## Felis catus RAN – GTP-binding nuclear protein Ran

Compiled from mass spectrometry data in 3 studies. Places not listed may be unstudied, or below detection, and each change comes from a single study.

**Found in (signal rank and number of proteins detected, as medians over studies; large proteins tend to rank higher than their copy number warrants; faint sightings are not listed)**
  oocytes | #220 of 3200 (1 study)
  blood serum | #260 of 1600 (1 study)
  skeletal muscle | #970 of 2100 (1 study)
  connective tissue | #970 of 1800 (1 study)